Trypanosoma brucei Tb927.8.1990, peroxidoxin

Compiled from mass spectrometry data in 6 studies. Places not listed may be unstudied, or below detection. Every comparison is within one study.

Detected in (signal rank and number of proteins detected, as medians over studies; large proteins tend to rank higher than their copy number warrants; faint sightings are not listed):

cultured cells	#120 of 3700 (4 studies, 50 to 150)
bloodstream form	#130 of 3900 (1 study)

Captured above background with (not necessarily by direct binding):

TbVPS23 pull-down vs untagged control pull-down [anti-GFP pull-downs from cryomilled Trypanosoma brucei cells]: 2.6-fold (n=2)